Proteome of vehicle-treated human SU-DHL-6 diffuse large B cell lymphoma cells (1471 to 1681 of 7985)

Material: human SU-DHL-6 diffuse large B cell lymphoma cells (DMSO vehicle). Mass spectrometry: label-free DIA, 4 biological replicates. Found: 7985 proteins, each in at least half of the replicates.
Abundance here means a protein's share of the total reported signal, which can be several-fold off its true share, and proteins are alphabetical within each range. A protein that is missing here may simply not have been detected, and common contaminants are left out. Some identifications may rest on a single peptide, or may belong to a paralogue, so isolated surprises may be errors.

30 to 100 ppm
- AASDHPPT [Q9NRN7]
- ABCD3 [P28288]
- ABCF1 [Q8NE71]
- ABRACL [Q9P1F3]
- ACAP2 [Q15057]
- ACOT13 [Q9NPJ3]
- ADA [P00813]
- ADD2 [P35612]
- AFG3L2 [Q9Y4W6]
- ALDH16A1 [Q8IZ83]
- AP2S1 [P53680]
- AP3D1 [O14617]
- APOBEC3F [Q8IUX4]
- APRT [P07741]
- ARFGAP1 [Q8N6T3]
- ARGLU1 [Q9NWB6]
- ARHGAP17 [Q68EM7]
- ARHGEF7 [Q14155]
- ARPC1A [Q92747]
- ATL2 [Q8NHH9]
- ATP1A3 [P13637]
- ATP2A3 [Q93084]
- ATP5MK [Q96IX5]
- ATP6AP1 [Q15904]
- AURKB [Q96GD4]
- BAG6 [P46379]
- BCCIP [Q9P287]
- BDH2 [Q9BUT1]
- BLVRA [P53004]
- CASP3 [P42574]
- CCNB1 [P14635]
- CD63 [P08962]
- CDKN2AIP [Q9NXV6]
- CENPF [P49454]
- CEP170 [Q5SW79]
- CLIC4 [Q9Y696]
- CLNS1A [P54105]
- CLSPN [Q9HAW4]
- COX15 [Q7KZN9]
- COX5B [P10606]
- CSNK1A1 [P48729]
- CSTF1 [Q05048]
- CTCF [P49711]
- CTDP1 [Q9Y5B0]
- CWC15 [Q9P013]
- DCK [P27707]
- DCTN2 [Q13561]
- DCUN1D1 [Q96GG9]
- DDX23 [Q9BUQ8]
- DFFA [O00273]
- DIMT1 [Q9UNQ2]
- DIP2B [Q9P265]
- DIS3 [Q9Y2L1]
- DLG1 [Q12959]
- DNAJC19 [Q96DA6]
- DNAJC7 [Q99615]
- DNPH1 [O43598]
- DRG1 [Q9Y295]
- EBNA1BP2 [Q99848]
- EEF1E1 [O43324]
- ELMO1 [Q92556]
- ERH [P84090]
- ERO1A [Q96HE7]
- EVI2B [P34910]
- FAM114A2 [Q9NRY5]
- FDFT1 [P37268]
- FKBP11 [Q9NYL4]
- FKBP15 [Q5T1M5]
- FKBP2 [P26885]
- FRG1 [Q14331]
- FUBP3 [Q96I24]
- GPX7 [Q96SL4]
- GRIPAP1 [Q4V328]
- H1-10 [Q92522]
- HACD2 [Q6Y1H2]
- HAUS7 [Q99871]
- HDHD5 [Q9BXW7]
- HMGN4 [O00479]
- HNRNPCL1 [O60812]
- HSPBP1 [Q9NZL4]
- ICAM2 [P13598]
- ILK [Q13418]
- IMPA1 [P29218]
- IPO8 [O15397]
- ITPA [Q9BY32]
- KDM3B [Q7LBC6]
- KIF2A [O00139]
- KLC1 [Q07866]
- LAMTOR4 [Q0VGL1]
- LEO1 [Q8WVC0]
- LNPEP [Q9UIQ6]
- LRRC8C [Q8TDW0]
- LSM2 [Q9Y333]
- MAPK3 [P27361]
- MAPRE2 [Q15555]
- MAZ [P56270]
- MBP [P02686]
- MCMBP [Q9BTE3]
- MCTS1 [Q9ULC4]
- MEMO1 [Q9Y316]
- MESD [Q14696]
- MFAP1 [P55081]
- MOV10 [Q9HCE1]
- MRPS22 [P82650]
- MRPS25 [P82663]
- MTREX [P42285]
- NAPA [P54920]
- NCBP2 [P52298]
- NCBP3 [Q53F19]
- NDUFB11 [Q9NX14]
- NDUFS2 [O75306]
- NHERF1 [O14745]
- NIBAN3 [Q86XR2]
- NIT2 [Q9NQR4]
- NME2P1 [O60361]
- NOP10 [Q9NPE3]
- NOSIP [Q9Y314]
- NSA2 [O95478]
- NSD2 [O96028]
- NUDCD2 [Q8WVJ2]
- NUP155 [O75694]
- NUP188 [Q5SRE5]
- PARP14 [Q460N5]
- PBK [Q96KB5]
- PCLAF [Q15004]
- PDF [Q9HBH1]
- PDGFRA [P16234]
- PHF6 [Q8IWS0]
- PLP2 [Q04941]
- POLA2 [Q14181]
- POLR1E [Q9GZS1]
- POLR2B [P30876]
- PPHLN1 [Q8NEY8]
- PPIH [O43447]
- PPP2R2A [P63151]
- PRRC1 [Q96M27]
- PSMD10 [O75832]
- PTK2B [Q14289]
- PTRH2 [Q9Y3E5]
- PURA [Q00577]
- RBM26 [Q5T8P6]
- RFC1 [P35251]
- RFC5 [P40937]
- RING1 [Q06587]
- RNASEH2C [Q8TDP1]
- RNF40 [O75150]
- RO60 [P10155]
- RPIA [P49247]
- RPL7L1 [Q6DKI1]
- RPS27L [Q71UM5]
- RRP1B [Q14684]
- RRS1 [Q15050]
- RTCA [O00442]
- SAMM50 [Q9Y512]
- SCAMP2 [O15127]
- SCAMP3 [O14828]
- SCO2 [O43819]
- SEC13 [P55735]
- SEC31A [O94979]
- SKIC8 [Q9GZS3]
- SMC1A [Q14683]
- SMU1 [Q2TAY7]
- SNRPC [P09234]
- SNW1 [Q13573]
- SNX6 [Q9UNH7]
- SP3 [Q02447]
- STAMBP [O95630]
- STAT1 [P42224]
- STAT3 [P40763]
- STAU2 [Q9NUL3]
- SUGP2 [Q8IX01]
- SUGT1 [Q9Y2Z0]
- SUPT4H1 [P63272]
- SUPT5H [O00267]
- TERF2 [Q15554]
- THYN1 [Q9P016]
- TMED7 [Q9Y3B3]
- TMEM123 [Q8N131]
- TMEM245 [Q9H330]
- TMEM33 [P57088]
- TMOD3 [Q9NYL9]
- TMX2 [Q9Y320]
- TOMM34 [Q15785]
- TPP1 [O14773]
- TRIM22 [Q8IYM9]
- TRPM2 [O94759]
- TTI1 [O43156]
- TUBA8 [Q9NY65]
- TUBB2A [Q13885]
- TXLNA [P40222]
- TXNDC12 [O95881]
- UBE2T [Q9NPD8]
- UBE2Z [Q9H832]
- UCHL3 [P15374]
- UQCRQ [O14949]
- USO1 [O60763]
- VAT1 [Q99536]
- VAV1 [P15498]
- WASF2 [Q9Y6W5]
- WBP2 [Q969T9]
- WDR18 [Q9BV38]
- WDR36 [Q8NI36]
- WDR43 [Q15061]
- WDR5 [P61964]
- XPNPEP1 [Q9NQW7]
- XXYLT1 [Q8NBI6]
- YLPM1 [P49750]
- YTHDF1 [Q9BYJ9]
- ZAP70 [P43403]
- ZC3HAV1L [Q96H79]
- ZZEF1 [O43149]